# AQP11, Aquaporin-11, Homo sapiens [Q8NBQ7]

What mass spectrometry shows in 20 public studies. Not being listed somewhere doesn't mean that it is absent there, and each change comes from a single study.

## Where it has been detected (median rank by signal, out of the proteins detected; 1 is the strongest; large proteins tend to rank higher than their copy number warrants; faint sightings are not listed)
jejunal enterocytes; no. 750 of 6200 (1 study)
jejunal mucosa; no. 1300 of 6400 (1 study)
hepatocytes; no. 2100 of 4800 (4 studies, 680 to 2300)
iPSC-derived dopaminergic neurons; no. 3200 of 8800 (1 study)
liver; no. 3000 of 5800 (2 studies, 2700 to 3200)
sperm; no. 3200 of 6800 (2 studies, 2600 to 3800)
intestinal organoid monolayers (Homo sapiens with microbial community); no. 3100 of 6300 (1 study)
Caco-2 cells; no. 2600 of 3900 (2 studies, 1700 to 3400)
granulosa cells; no. 3500 of 5700 (1 study)
HepG2 cells; no. 3900 of 6600 (4 studies, 2300 to 4400)

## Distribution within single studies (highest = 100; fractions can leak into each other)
hepatocytes 100, Kupffer cells 4

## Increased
gefitinib-resistant HCC827/GR vs parental HCC827, in human HCC827 lung adenocarcinoma cells: quantified only in GR resistant (n=3)
replicative senescent vs proliferative, both ATP-supplemented, in NP-40-insoluble fraction of human IMR90 lung fibroblasts: 2.4x (n=4)
replicative senescent vs proliferative cells, in human IMR90 lung fibroblasts: quantified only in Senescent (n=4)
replicative senescence vs proliferative cells, in human IMR90 lung fibroblasts: 1.8x (n=4)

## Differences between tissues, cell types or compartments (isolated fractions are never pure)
hepatic stellate cells vs hepatocytes, in Homo sapiens: quantified only in Hepatocytes (n=3)
liver sinusoidal endothelial cells vs hepatocytes, in Homo sapiens: quantified only in Hepatocytes (n=3)